SCAMP1, secretory carrier membrane protein 1, Equus caballus

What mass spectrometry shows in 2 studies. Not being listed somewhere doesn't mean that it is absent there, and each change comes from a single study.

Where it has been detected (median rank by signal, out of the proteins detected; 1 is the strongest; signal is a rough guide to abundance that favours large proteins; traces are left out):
- right ventricle — #1400 of 4600 (1 study)
- right atrium — #1600 of 4800 (1 study)
- left atrium — #1600 of 4500 (1 study)
- myofibroblasts — #1400 of 3200 (1 study)
- left ventricle — #1700 of 4500 (1 study)